**NCU03607, Threonine dehydratase catabolic in Neurospora crassa**

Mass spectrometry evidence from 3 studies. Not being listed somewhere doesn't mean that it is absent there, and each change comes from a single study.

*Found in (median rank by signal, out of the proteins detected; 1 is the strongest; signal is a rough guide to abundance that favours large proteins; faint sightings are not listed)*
  mycelium  #1400 of 3600 (1 study)
  cultured cells  #1600 of 3200 (2 studies, 1000 to 2100)
  conidia  #1800 of 3600 (1 study)